# NCU03370 (CAP20-virulence factor), Neurospora crassa

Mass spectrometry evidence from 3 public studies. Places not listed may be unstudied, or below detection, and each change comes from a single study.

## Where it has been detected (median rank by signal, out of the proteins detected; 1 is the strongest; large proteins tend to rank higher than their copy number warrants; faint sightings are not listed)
- cultured cells: no. 340 of 3200 (2 studies, 280 to 400)
- mycelium: no. 380 of 3600 (1 study)
- conidia: no. 790 of 3600 (1 study)